Bos taurus TSR1 TSR1 ribosome maturation factor

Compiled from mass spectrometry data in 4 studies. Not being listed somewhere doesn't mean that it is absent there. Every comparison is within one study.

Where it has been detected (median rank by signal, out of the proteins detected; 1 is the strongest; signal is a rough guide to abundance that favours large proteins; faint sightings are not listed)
MDBK cells: #1300 of 3100 (1 study)
blastocyst: #1100 of 2000 (1 study)
MDBK cells (Bos taurus with Caprine alphaherpesvirus 1): #1800 of 3100 (1 study)
submandibular gland: #2100 of 3100 (1 study)
myoblasts: #2800 of 4800 (1 study)